**Lipids in cecal contents of germ-free mice, negative-ion mode**

Cecal contents were taken from germ-free mice that had never been colonized with microbes. They serve as the microbe-free baseline in a study of mice colonized with human stool. Lipids were extracted and profiled by reversed-phase liquid chromatography–mass spectrometry in negative-ion mode, which favours free fatty acids, ceramides and acidic phospholipids.

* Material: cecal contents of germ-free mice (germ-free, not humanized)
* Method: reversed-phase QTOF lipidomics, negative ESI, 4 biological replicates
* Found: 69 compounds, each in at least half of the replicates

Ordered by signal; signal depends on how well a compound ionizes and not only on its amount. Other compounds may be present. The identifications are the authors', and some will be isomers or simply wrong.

1. FA 24:0
2. FA 22:0
3. DHA
4. FA 20:1
5. FA 26:0
6. Cer 34:1;O2
7. Nervonic acid
8. Margaric acid
9. EPA
10. FA 18:3
11. FA 22:1
12. Montanic acid
13. Cer 44:1;O2
14. PC 34:2
15. PC 34:1
16. LPC 16:0
17. PE 36:2
18. PC 36:2
19. Cer 40:0;O2
20. FA 20:3
21. Cer 42:0;O2
22. Cer 43:1;O2
23. PE 38:4
24. SM 34:1;O2
25. LPC 18:0
26. Myristic acid
27. Cer 36:1;O2
28. PC 36:4
29. Cer 34:2;O2
30. Cer 34:0;O2
31. PC 36:1
32. Cer 40:1;O2
33. Cer 42:2;O2
34. PC 32:0
35. Cer 41:1;O2
36. PC 36:5
37. LPE 20:4
38. PC 36:3
39. PC 38:4
40. GlcCer 14:1;O2/20:0;O
41. LPC 18:2
42. LPE 16:0
43. PE 36:3
44. LPC 18:1
45. SM 42:2;O2
46. Cer 33:1;O2
47. PE O-34:2 or PE P-34:1
48. PE 34:1
49. LPE 18:2
50. Cer 38:1
51. PC 38:6
52. SM 42:1;O2
53. PC P-36:1 or PC O-36:2
54. PE O-38:3
55. SM 40:1;O2
56. PC 32:1
57. Cer 32:1;O2
58. PE 36:1
59. Cer 40:2;O2
60. PC 38:5
61. PE 36:4
62. SM 34:0
63. PC 34:3
64. PC 38:3
65. PE O-36:2 or PE P-36:1
66. PC 35:1
67. PE O-36:3
68. PC P-34:0 or PC O-34:1
69. PE O-38:6

Very-long-chain saturated fatty acids lead the list: lignoceric (24:0) and behenic (22:0) acids, with cerotic acid (26:0) also prominent. These come largely from plant material in chow and are poorly absorbed, so they accumulate in gut contents. Common fatty acids such as palmitic and oleic acid do not appear among the annotated compounds, so the ranking covers only the fatty acids that were identified.